SAE1 SUMO1 activating enzyme subunit 1 in Equus caballus

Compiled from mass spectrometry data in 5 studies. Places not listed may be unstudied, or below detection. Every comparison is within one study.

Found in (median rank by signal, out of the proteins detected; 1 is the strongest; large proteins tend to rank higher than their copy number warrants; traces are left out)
- myofibroblasts; no. 910 of 3200 (1 study)
- endometrium; no. 780 of 2000 (1 study)
- superficial digital flexor tendon; no. 1500 of 4600 (1 study)
- common digital extensor tendon; no. 1500 of 3800 (1 study)
- deep digital flexor tendon; no. 1600 of 3900 (1 study)
- articular cartilage; no. 1600 of 3000 (1 study)
- right atrium; no. 2100 of 4800 (1 study)
- right ventricle; no. 2100 of 4600 (1 study)
- left ventricle; no. 2300 of 4500 (1 study)
- left atrium; no. 2400 of 4500 (1 study)